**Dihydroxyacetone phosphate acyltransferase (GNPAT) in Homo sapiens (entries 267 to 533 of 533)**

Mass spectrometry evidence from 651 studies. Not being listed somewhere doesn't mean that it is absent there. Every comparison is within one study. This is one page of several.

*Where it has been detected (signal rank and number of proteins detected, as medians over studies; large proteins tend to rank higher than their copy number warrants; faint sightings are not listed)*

  U2OS cells; #3400 of 6700 (11 studies, middle half 2600 to 3900)
  SK-N-BE(2) cells (Homo sapiens with Human alphaherpesvirus 3); #3100 of 5600 (1 study)
  IMR-90 cells; #3600 of 7500 (1 study)
  KGN cells; #2600 of 4100 (1 study)
  HCT-15 cells; #3000 of 5400 (1 study)
  MDA-MB-231 cells; #3400 of 6500 (12 studies, middle half 2500 to 3600)
  Flp-In T-REx 293 cells; #3800 of 8300 (1 study)
  myotubes; #2900 of 4800 (1 study)
  SD-1 cells; #3100 of 5700 (1 study)
  QBI-293 cells; #3500 of 7000 (1 study)
  cardiac organoids; #3400 of 6600 (1 study)
  CD4+ CAR-T cells; #3000 of 5100 (1 study)
  OPM-2 cells; #3800 of 8100 (1 study)
  microglia; #3600 of 7200 (1 study)
  bone marrow plasma cells; #3200 of 5900 (1 study)
  lymphoma cell lines; #4000 of 9100 (1 study)
  DU145 cells; #3300 of 6200 (2 studies, 2800 to 3800)
  monocyte-derived mature dendritic cells; #2600 of 3900 (1 study)
  neural progenitor cells; #3600 of 7300 (3 studies, 2800 to 4000)
  SCaBER cells; #3100 of 5400 (1 study)
  TIG-3 cells; #3500 of 6700 (1 study)
  MEL202 R625G-DEG cells; #3800 of 7900 (1 study)
  pancreatic duct-like organoids; #3100 of 5200 (2 studies, 2800 to 3400)
  WM239A cells; #3600 of 7200 (1 study)
  KG-1a cells; #3300 of 6000 (1 study)
  occipital artery; #2800 of 4200 (1 study)
  nasal mucosa; #2700 of 4000 (1 study)
  cancer-associated fibroblasts; #3500 of 6700 (2 studies, 3100 to 4000)
  umbilical vein endothelial cells; #3300 of 5900 (3 studies, 3000 to 3900)
  dermal fibroblasts; #3300 of 5800 (6 studies, 2000 to 4000)
  HT-29 cells; #3700 of 7500 (5 studies, 800 to 4100)
  melanoma; #3700 of 7300 (1 study)
  LM3 cells; #3200 of 5300 (1 study)
  HaCaT cells (Homo sapiens with Human alphaherpesvirus 1); #3300 of 5800 (1 study)
  skin organoid epidermis; #3700 of 7100 (1 study)
  HepG2 cells; #3800 of 7700 (13 studies, middle half 2800 to 4600)
  HPAC cells; #3400 of 6100 (1 study)
  BT-474 cells; #3900 of 7700 (2 studies, 3300 to 4400)
  CD8+ CAR-T cells; #3500 of 6400 (1 study)
  CD34+ bone marrow cells; #2800 of 4100 (1 study)
  leukemic stem/progenitor cells; #3900 of 7800 (1 study)
  MFM223 and MDA-MB-231 cells; #3700 of 6900 (1 study)
  OKF6/TERT1 cells; #2900 of 4100 (1 study)
  dermal lymphatic endothelial cells; #3100 of 4600 (1 study)
  lung; #4400 of 9800 (2 studies, 3800 to 5100)
  OECM-1 cells; #3700 of 6700 (1 study)
  SUM159PT cells; #3600 of 6400 (3 studies, 1200 to 3800)
  JeKo-1 cells; #3300 of 5500 (1 study)
  CD34+ hematopoietic stem/progenitor cells; #3800 of 7000 (1 study)
  DLD-1 cells; #4400 of 9300 (2 studies, 3900 to 4800)
  OCI-Ly1 cells; #4000 of 7900 (1 study)
  trophectoderm-like cells; #4200 of 8600 (1 study)
  A549-ACE2 cells; #3400 of 5700 (3 studies, 1600 to 3600)
  MCF7 cells; #3900 of 7300 (4 studies, 3000 to 4700)
  NB4 cells; #3500 of 6000 (1 study)
  SNU-387 cells; #3700 of 6300 (2 studies, 2600 to 4700)
  hippocampal graft (Homo sapiens with Mus musculus); #4000 of 7600 (1 study)
  T2 cells; #3200 of 4700 (1 study)
  HAP1 cells; #3900 of 7100 (11 studies, middle half 2800 to 4200)
  LPS141 cells; #4200 of 8200 (1 study)
  HEK293T cells (Homo sapiens with Severe acute respiratory syndrome coronavirus 2); #3400 of 5200 (1 study)
  colorectal tumor; #4600 of 10000 (1 study)
  lentoid bodies; #4300 of 8700 (1 study)
  RCC4 cells; #3700 of 6300 (1 study)
  SW1990 cells; #3900 of 7000 (1 study)
  monocyte-derived macrophages; #3500 of 5800 (5 studies, 2900 to 3800)
  NCI-H2030 cells; #3800 of 6500 (2 studies, 3400 to 4100)
  HFF-1 cells (Homo sapiens with Human betaherpesvirus 5); #3300 of 5100 (1 study)
  prostate cancer organoids; #3900 of 7100 (1 study)
  HUVEC-CS cells; #3600 of 5900 (1 study)
  blastocyst; #3600 of 5800 (1 study)
  peripheral blood AML blasts; #3500 of 5500 (1 study)
  synovial membrane; #3900 of 7000 (1 study)
  LNCaP cells; #3800 of 6600 (3 studies, 2900 to 4200)
  KM12SM cells; #3900 of 6700 (1 study)
  A549-ACE2 cells (Homo sapiens with Severe acute respiratory syndrome-related coronavirus); #3600 of 5700 (1 study)
  SK-MEL-2 cells; #4300 of 8000 (1 study)
  H4 cells; #3400 of 5100 (1 study)
  jejunal mucosa; #3800 of 6400 (1 study)
  DKFZ-BT66 cells; #3600 of 5700 (1 study)
  aortic endothelial cells; #3800 of 6100 (2 studies, 2300 to 5300)
  DKFZ-BT40 cells; #3600 of 5600 (1 study)
  HEL92.1.7 cells; #3700 of 5800 (1 study)
  cancer cell lines; #4000 of 6900 (2 studies, 3100 to 5000)
  MDA-MB-231-LM2 cells; #3700 of 5600 (1 study)
  HMy2.C1R cells; #4300 of 7700 (1 study)
  iPSC-derived dopaminergic neurons; #4600 of 8800 (1 study)
  GAMG cells; #4100 of 7000 (2 studies, 3400 to 4900)
  MV4-11 cells; #4200 of 7000 (4 studies, 2900 to 5100)
  skin; #3600 of 5400 (1 study)
  SET-2 cells; #3800 of 5900 (1 study)
  MEG-01 cells; #4300 of 7300 (2 studies, 3800 to 4800)
  tumor pericytes; #3800 of 5600 (1 study)
  choroid plexus organoids; #4000 of 6300 (1 study)
  OVCAR-8 cells; #4100 of 6600 (1 study)
  KYSE-270 cells; #4600 of 8300 (1 study)
  HFF-1 cells; #4300 of 7200 (2 studies, 3700 to 4900)
  iPSC-derived midbrain progenitor cells; #4200 of 6700 (1 study)
  lung tumor; #3900 of 5900 (2 studies, 3200 to 4700)
  blood outgrowth endothelial cells; #4700 of 8300 (1 study)
  liver metastasis; #4300 of 7000 (1 study)
  RC-K8 cells; #4500 of 7800 (1 study)
  LNCaP AI cells; #4200 of 6700 (1 study)
  articular chondrocytes; #4300 of 7200 (1 study)
  KM12C cells; #4200 of 6800 (1 study)
  SK-MEL-147 cells; #4600 of 8000 (1 study)
  SEM cells; #4700 of 8100 (1 study)
  iPSC-derived cardiomyocytes; #4100 of 6200 (3 studies, 2300 to 5200)
  A431 cells; #4700 of 8000 (2 studies, 4600 to 4800)
  BLM cells; #4600 of 7700 (1 study)
  AC16 cells; #4300 of 6500 (2 studies, 4100 to 4400)
  white matter; #4400 of 6900 (1 study)
  NCI-H292 cells; #4100 of 6000 (1 study)
  mobilized peripheral blood CD34+ cells; #4900 of 8300 (1 study)
  cardiac endothelial cells; #4900 of 8400 (1 study)
  SKOV3-IP1 cells; #4300 of 6300 (1 study)
  MD55A3 cells; #4800 of 7700 (1 study)
  MOLT-4 cells; #4300 of 6100 (1 study)
  kidney cortex; #4300 of 6200 (1 study)
  liver endothelial cells; #5100 of 8400 (1 study)
  medulloblastoma; #4800 of 7700 (2 studies, 4100 to 5600)
  BJ-5ta cells; #4400 of 6400 (1 study)
  VCaP cells; #4700 of 7100 (1 study)
  SaOS-2 cells; #4600 of 7000 (1 study)
  T47D cells; #4600 of 6900 (1 study)
  iPSC-derived cardiac cells; #4600 of 6800 (1 study)
  lung endothelial cells; #5200 of 8500 (1 study)
  thoracic aorta; #4700 of 6800 (1 study)
  EA.hy926 cells; #5100 of 7900 (2 studies, 4300 to 5800)
  prostate cancer cells; #5600 of 9600 (1 study)
  endothelial colony forming cells; #5300 of 8300 (1 study)
  brain endothelial cells; #5400 of 8500 (1 study)
  kidney endothelial cells; #5400 of 8500 (1 study)
  iPSC-derived macrophages; #5700 of 9100 (1 study)
  LP-1 cells; #5400 of 8100 (1 study)
  mammary xenograft tumor (Homo sapiens with Mus musculus); #5600 of 8100 (1 study)
  medulloblastoma tumor; #5700 of 8300 (1 study)
  Merkel cell carcinoma xenograft tumor (Homo sapiens with Mus musculus); #6900 of 11000 (1 study)

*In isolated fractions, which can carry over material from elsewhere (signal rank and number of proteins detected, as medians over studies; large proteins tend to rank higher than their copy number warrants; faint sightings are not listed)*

  cerebral cortex, sarkosyl-insoluble fraction; #170 of 1800 (1 study)
  Caco-2 cells, membranes; #240 of 2600 (1 study)
  metastatic melanoma tissue, extracellular vesicles; #570 of 6000 (1 study)
  HepG2 cells, mitochondria; #330 of 1700 (1 study)
  SHEP21N cells, membranes; #480 of 3200 (1 study)
  Ewing sarcoma xenograft tumors, plasma membrane (Homo sapiens with Mus musculus); #460 of 1800 (1 study)
  HEK293T cells, REEP5-positive ER membrane vesicles; #660 of 3700 (1 study)
  K562 cells, mitochondria insoluble fraction; #660 of 2700 (1 study)
  PC-3 cells, membranes; #900 of 4600 (1 study)
  lung adenocarcinoma cell lines, membranes; #640 of 2200 (1 study)
  retinal pigment epithelium, mitochondria-enriched fraction; #880 of 4100 (1 study)
  NB-EBC1 cells, plasma membrane; #1000 of 5000 (1 study)
  glioblastoma cells, mitochondria-associated membranes; #1200 of 7500 (1 study)
  HEK293T cells, mitochondria; #810 of 2700 (1 study)
  fibroblasts, organelles; #1300 of 6700 (1 study)
  HEK293 cells, mitochondria; #1200 of 5200 (4 studies, 850 to 1700)
  K562 cells, mitochondria; #910 of 3100 (1 study)
  neuroblastoma xenograft, plasma membrane; #1100 of 4400 (1 study)
  fibroblasts, organelles (Homo sapiens with Murine respirovirus); #1400 of 6700 (1 study)
  HEK293T cells, microsomes; #1600 of 6400 (1 study)
  fibroblasts, nucleus (Homo sapiens with Murine respirovirus); #1800 of 6600 (1 study)
  fibroblasts, nucleus; #1800 of 6600 (1 study)

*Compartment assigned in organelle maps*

  peroxisome; U2OS cells, Flp-In 293 cells, MRC-5 cells, fibroblasts, HEK293 cells, THP-1 cells, iNeurons, iPSC-CMs, CFBE41o- cells

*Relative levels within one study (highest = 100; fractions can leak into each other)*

  biliary tract cancer cell lines 100, liver cancer cell lines 65, stomach cancer cell lines 60, ovary cancer cell lines 60, down to prostate cancer cell lines 28
  HCC1187 cells 100, HCC70 cells 83, HCC1937 cells 75, BT-549 cells 69, down to MCF7 cells 34
  SUM149PT cells 100, MDA-MB-157 cells 96, HCC38 cells 93, HCC1143 cells 62, down to MCF7 cells 31
  HL-60 cells 100, UT-7 cells 71, OCI-AML2 cells 69, OCI-AML3 cells 64, down to SET-2 cells 19
  TT cells 100, COR-L24 cells 29, SU.86.86 cells 20, KYSE-270 cells 8
  Caco-2 cells membranes 100, PNT2 cells membranes 15
  SK-N-AS cells 100, Jurkat cells 64, HEK293T cells 54, CAL-33 cells 30
  HuH-1 cells 100, PLC/PRF/5 cells 54, Huh7 cells 52, Hep3B cells 48, down to HepG2 cells 22
  NCI-H1975 cells 100, Jurkat cells 98, LPS141 cells 72, K562 cells 71, down to MCF7 cells 28
  PANC-1 cells 100, AsPC-1 cells 99, Panc 10.05 cells 83, MIA PaCa-2 cells 63, down to SW1990 cells 41
  HuH-1 cells 100, PLC/PRF/5 cells 54, Huh7 cells 52, Hep3B cells 48, down to PH5CH-LTm cells 15
  fractions of HEK293T cells: REEP5-positive ER membrane vesicles 100, microsomes 42, whole 14
  fractions of HEK293T cells: SEC61b-positive ER membrane vesicles 100, microsomes 63, whole 25
  fractions of MDA-MB-231 cells: motile vesicles 100, blebbisomes 33, large extracellular vesicles 19

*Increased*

  human ASC/TERT1 adipose-derived mesenchymal stem cells carrying an empty vector; osteogenic induction for 14 days vs growth medium (day 0), mock control cells: 1.6× (n=3)
  primary B cells isolated from human peripheral blood and cultured; EBV infection (7 days) vs uninfected: 1.4× (n=3)
  primary B cells isolated from human peripheral blood and cultured; EBV infection (28 days) vs uninfected: 1.4× (n=3)
  colorectal adenocarcinoma tissue of colorectal cancer patients vs colonic mucosa of colorectal cancer patients; colorectal adenocarcinoma vs matched benign colonic mucosa: 2.5× (n=15)
  10-week cortical organoids differentiated from human induced pluripotent stem cells vs human induced pluripotent stem cells (UCLiOO017-A-1 line); cortical organoids (IDMA medium) vs undifferentiated iPSCs: 1.6× (n=3)
  10-week cortical organoids differentiated from human induced pluripotent stem cells vs human induced pluripotent stem cells (UCLiOO017-A-1 line); cortical organoids (BrainPhys medium) vs undifferentiated iPSCs: 2.8× (n=3)
  human neocortex-derived neuroepithelial stem cell cultures; 30 days of differentiation vs undifferentiated stem cells: 1.5× (n=3)
  microdissected parenchymal regions of pancreas from pancreatic ductal adenocarcinoma patients; neoplastic parenchyma vs histologically healthy acinar parenchyma: 2.3× (n=9)
  human HEK293T cells; chronic heat stress 39 °C for 4 days vs 37 °C, wild type: 1.8× (n=3)
  induced hepatocytes differentiated from human iPSCs in culture vs human induced pluripotent stem cells; induced hepatocytes vs iPSCs, both control: 3.3× (n=5)
  H9 human embryonic stem cells differentiating into induced neurons by NGN2 induction; day 1 vs day 0 of neuronal differentiation: 1.3× (n=2)
  H9 human embryonic stem cells differentiating into induced neurons by NGN2 induction; day 2 vs day 0 of neuronal differentiation: 1.3× (n=2)
  H9 human embryonic stem cells differentiating into induced neurons by NGN2 induction; day 6 vs day 0 of neuronal differentiation: 1.3× (n=2)
  H9 human embryonic stem cells differentiating into induced neurons by NGN2 induction; day 8 vs day 0 of neuronal differentiation: 1.5× (n=2); this study has 3 more such comparisons
  human H9 embryonic stem cell-derived induced neurons at day 20 of differentiation; ATG12 knockout vs wild type: 1.3× (n=4)
  human iPSC-derived cardiomyocytes; day 60 vs day 5 of maturation, cTnC D65A mutant: 2.3× (n=3)
  human KOLF2.1J iPSCs differentiated into neurons in culture; day 3 of neuronal differentiation vs undifferentiated iPSCs: 1.7× (n=5)
  human KOLF2.1J iPSCs differentiated into neurons in culture; day 7 of neuronal differentiation vs undifferentiated iPSCs: 2× (n=5)
  human NGN3-inducible iPSC-derived neurons (NGN3m line) differentiated in culture; day 5 vs day 0 of doxycycline-induced NGN3 differentiation: 2.2× (n=3)
  human Ff-I01 iPSCs differentiated into hepatocyte-like cells in 2D culture; day 7 of differentiation vs day 0 iPSCs: 1.6× (n=3)
  human Ff-I01 iPSCs differentiated into hepatocyte-like cells in 2D culture; day 13 of differentiation vs day 0 iPSCs: 3.3× (n=3)
  human Ff-I01 iPSCs differentiated into hepatocyte-like cells in 2D culture; day 17 of differentiation vs day 0 iPSCs: 4.5× (n=2)
  human Ff-I01 iPSCs differentiated into hepatocyte-like cells in 2D culture; day 21 of differentiation vs day 0 iPSCs: 3.2× (n=3)
  lysosomes isolated by Lyso-IP from human K562 CRISPRi cells (total lysosomal extract); ATP6V1E1 knockdown vs non-targeting control: 1.4× (n=3)
  human K562 chronic myeloid leukemia cells and their imatinib-resistant derivative ImR; imatinib-resistant ImR vs parental K562, both drug-free: 1.7× (n=4)
  liver tissue from patients with hepatocellular carcinoma; hepatocellular carcinoma tumor vs adjacent non-tumor tissue: 1.8× (n=124)
  formalin-fixed paraffin-embedded liver tissue from patients with hepatocellular carcinoma; lymphocyte-rich hepatocellular carcinoma vs adjacent normal tissue: 1.6× (n=13)
  immune cell-depleted cell pellets (tumor, hepatocyte and stromal cells) from liver tissue of patients with hepatocellular carcinoma; hepatocellular carcinoma tumor vs adjacent non-tumorous liver: 5.3× (n=29)
  human LNCaP cells; compound T (48 h) vs DMSO: 1.6× (n=3)
  human LUHMES cells differentiated towards neurons in culture; day 15 of differentiation vs day 0, wild type: 1.6× (n=3)
  human MDA-MB-231 breast cancer cells; palbociclib (7 days) vs DMSO, in serum-containing medium: 1.3× (n=2)
  monocyte-derived myeloid cells from healthy human blood donors; CAF-induced MDSC vs immature dendritic cells: quantified only in CAF-induced MDSC (n=3)
  human PaTu-8902 pancreatic cancer cells; 500 nM brequinar (7 days) vs DMSO: 1.6× (n=3)
  human PaTu-8902 pancreatic cancer cells; 5 uM brequinar (7 days) vs DMSO: 1.4× (n=3)
  human ReNcell neural stem cells differentiated into neurons; day 8 vs day 0 of neuronal induction, 2D culture: 1.5× (n=2)
  human ReNcell neural stem cells differentiated into neurons; day 18 vs day 0 of neuronal induction, 2D culture: 1.5× (n=2)
  human ReNcell neural stem cells differentiated into neurons; day 8 vs day 0 of neuronal induction, 3D culture: 1.3× (n=2)
  human ReNcell neural stem cells differentiated into neurons; day 18 vs day 0 of neuronal induction, 3D culture: 1.6× (n=2)
  skin tape strips from adults with moderate-to-severe atopic dermatitis, abrocitinib arm; abrocitinib 4 weeks vs before treatment, lesional skin: 2.1× (n=11)
  human SKOV3-IP1 ovarian cancer cells; 500 nM decitabine vs untreated: 1.9× (n=3)
  patient-derived SU-DIPGXIII diffuse midline glioma cells; FB23-2 (8 µM, 24 h) vs DMSO: 1.6× (n=3)
  undifferentiated human THP-1 monocytic cells; 20 nm ammonium gold nanoparticles (15 µg/mL, 24 h) vs untreated: 1.6× (n=3)
  PMA-differentiated human THP-1 macrophages; MVA infection (12 h) vs mock-infected (12 h): 1.3× (n=2)
  human naive pluripotent stem cells differentiated in 2D culture toward trophectoderm; 2% DMSO vs N2B27 medium without DMSO: 1.8×

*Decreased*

  patient-derived GNS166 glioma stem cells cultured as adherent neural stem cell cultures; 5 µM FRB44 vs untreated: 1.6× (n=4)
  patient-derived GNS166 glioma stem cells cultured as adherent neural stem cell cultures; 5 µM FRB56 vs untreated: 1.9× (n=4)
  hepatic progenitor cells (day 9 of differentiation) derived from human embryonic stem cells; HNF4A DNA-binding domain deletion vs wild type, at day 9: 3× (n=4)
  immature hepatocytes (day 16 of differentiation) derived from human embryonic stem cells; HNF4A DNA-binding domain deletion vs wild type, at day 16: quantified only in Day 16 WT (n=4)
  human HT-29 colorectal adenocarcinoma cells; 25 µM mitragynine (24 h) vs DMSO vehicle: 3.7× (n=5)
  human HT-29 colorectal adenocarcinoma cells; 50 µM mitragynine (24 h) vs DMSO vehicle: 3.9× (n=5)
  human K029A melanoma cells; chronic BRAF-inhibitor resistant vs parental, both DMSO-treated: 2.3× (n=3)
  human LNCaP prostate cancer cells vs human RWPE-1 benign prostate epithelial cells; LNCaP prostate cancer cells vs benign RWPE-1 cells, both in MEM: 2.1× (n=3)
  mitochondria isolated from COX4I1-knockout human MOLM-13 leukemia cells; wild-type COX4I1 cDNA vs empty vector: 1.3× (n=3)
  human OMM2.5 uveal melanoma cells expressing Cas9 with a doxycycline-inducible CDS2 sgRNA; doxycycline-induced CDS2 knockout vs DMSO vehicle: 1.3× (n=3)
  human POE Ewing sarcoma cells with doxycycline-inducible EWSR1-FLI1 shRNA; doxycycline-induced EWSR1-FLI1 knockdown vs untreated: 1.5× (n=3)
  human SW620 colorectal adenocarcinoma cells vs human SW480 colorectal adenocarcinoma cells; SW620 vs SW480 cells: 1.5× (n=3)
  human U251 glioblastoma cells under continuous temozolomide treatment; temozolomide for 6 days vs untreated: 2.9× (n=5)

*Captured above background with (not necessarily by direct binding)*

  anti-FLAG pull-downs from human cultured cells; COA7-Flag pull-down vs wild-type control, Triton X-100: 4.5× (n=3)
  neutravidin pull-downs of clicked probe-labeled proteins from human epithelial cancer cells; x-alk-TA probe with UV vs without UV: 3.4× (n=4)
  streptavidin pull-downs of BioID-labelled proteins from human Flp-In T-REx 293 cells; PIH1D1 BioID vs EGFP BioID, with FBS: 2.2× (n=3)
  streptavidin pull-downs of BioID-labelled proteins from human Flp-In T-REx 293 cells; RPAP3 BioID vs EGFP BioID, with FBS: 2.7× (n=3)
  streptavidin pull-downs of BioID-labelled proteins from human Flp-In T-REx 293 cells; RPAP3 BioID vs EGFP BioID, starvation: 2.2× (n=3)
  co-immunoprecipitates from human foreskin fibroblasts (HFF); anti-PP1 pull-down vs control IgG, mock-infected, 4 h: quantified only in PP1 mock 4 h (n=3)
  biotinylated DNA pull-downs from nuclear extracts of human glioblastoma stem cells; IQGAP3 promoter region 1 DNA pull-down vs control pull-down: quantified only in promoter region 1 (n=2)
  biotinylated DNA pull-downs from nuclear extracts of human glioblastoma stem cells; IQGAP3 promoter region 2 DNA pull-down vs control pull-down: quantified only in promoter region 2 (n=2)
  Sec61b pull-downs from human HEK293 cells; wild-type Sec61b pull-down vs control pull-down: quantified only in Sec61b WT (n=2)
  Sec61b pull-downs from human HEK293 cells; wild-type Sec61b pull-down with ER stress-inducing drug vs control pull-down: quantified only in Sec61b WT + drug (n=2)
  GFP-Trap pull-downs from doxycycline-induced human Flp-In T-REx 293 cells; GFP-FIP200 pull-down vs GFP alone, complete medium: 5.7× (n=3)
  GFP-Trap pull-downs from doxycycline-induced human Flp-In T-REx 293 cells; GFP-FIP200 pull-down vs GFP alone, EBSS starvation for 2 h: 6.7× (n=3)
  GFP-Trap pull-downs from nuclear-enriched extracts of human HEK293 Flp-In T-REx cells; eGFP-FAN1 pull-down vs parental cells without GFP-FAN1: 6.6× (n=4)
  streptavidin pull-downs from human HEK293T (Flp-In T-REx 293) cells with tetracycline-induced expression of the biotin ligase BirA*, grown with biotin; PSMA4-BirA* pull-down vs BirA* alone: 5.9× (n=4)
  streptavidin pull-downs from human HEK293T (Flp-In T-REx 293) cells with tetracycline-induced expression of the biotin ligase BirA*, grown with biotin; PSMC2-BirA* pull-down vs BirA* alone: 9.2× (n=4)
  acyl-biotin exchange pull-downs from human HEK293T cells; with hydroxylamine vs without hydroxylamine: 4.6× (n=2)
  anti-FLAG pull-downs from human HEK293T cells; FLAG-USP19 pull-down vs FLAG-MXRA8 pull-down: 2.2× (n=4)
  anti-FLAG pull-downs from mitochondria of human HEK293T cells; TOMM22-FLAG pull-down vs empty vector pull-down, both after tBu-PhoX crosslinking: quantified only in TOMM22-FLAG crosslinked (n=5)
  anti-His pull-downs from human HEK293T Flp-In T-REx cells after DSP cross-linking and digitonin lysis; AFG3L2 E408Q-His pull-down vs cells without His-tagged bait: 2.3× (n=4)
  WEL028 probe streptavidin pull-downs from human HL-60 cells differentiated towards macrophages with PMA (16 nM, 48 h); WEL028 (1 µM, 48 h) probe pull-down vs DMSO vehicle, FES S700C knock-in: quantified only in S700C WEL028 (n=3)
  anti-FLAG pull-downs from human MDA-MB-231 cells; Flag-UBL3 pull-down vs Flag empty vector: quantified only in Flag-UBL3 (n=3)

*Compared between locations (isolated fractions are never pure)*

  Homo sapiens A549 cells; late vs early endosomes, infected without amphotericin B: 2.2× lower (n=3)
  extracellular vesicles isolated by density gradient from postmortem brain tissue of individuals with Alzheimer's disease; density fraction 7 (mitochondria-enriched EVs) vs fraction 4 (endo-lysosomal-enriched EVs): 3.1× higher (n=8)
  washed milk fat globules from human breast milk; milk fat globule membrane fraction vs intact milk fat globules: 7.7× higher (n=12)
  Homo sapiens CD4+ T cells; membrane/organelle fraction vs cytosol, resting cells: 5.5× higher (n=3)
  human HEK293T cells expressing cleavable epitope-tagged REEP5; microsomes vs cell lysate: 2.9× higher (n=3)
  human HEK293T cells expressing cleavable epitope-tagged SEC61b; microsomes vs cell lysate: 2.2× higher (n=3)
  Homo sapiens; hepatic stellate cells vs hepatocytes: 2.6× lower (n=3)
  sorted cells of the IDH1-mutant astrocytoma-derived line LGG275 after growth factor withdrawal; CD44-negative GLAST-negative oligodendrocyte-like cells vs CD44-positive GLAST-positive astrocyte-like cells: 1.6× lower (n=3)
  Homo sapiens; liver sinusoidal endothelial cells vs hepatocytes: 3.4× lower (n=3)
  Homo sapiens; ductal organoids vs exocrine tissue: 4.2× higher (n=2)
  Homo sapiens; RKO cells vs iPSCs: 1.5× higher (n=3)

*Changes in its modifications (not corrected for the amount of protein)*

  K312 GlyGly(K) remnant of ubiquitin and ISG15 conjugation (O15228): lipid droplets isolated from oleic acid-treated, Mycobacterium tuberculosis-infected human THP-1 macrophages; ISG15 knockdown vs control: 4.7× lower (n=3)
  K643 acetylation (O15228): human JJN3 multiple myeloma cells; KANSL2 knockout vs wild type: 1.4× higher (n=4)
  S345 phosphorylation (O15228): human HepG2 cells; 10% serum (10 min) vs untreated: 23× higher (n=4)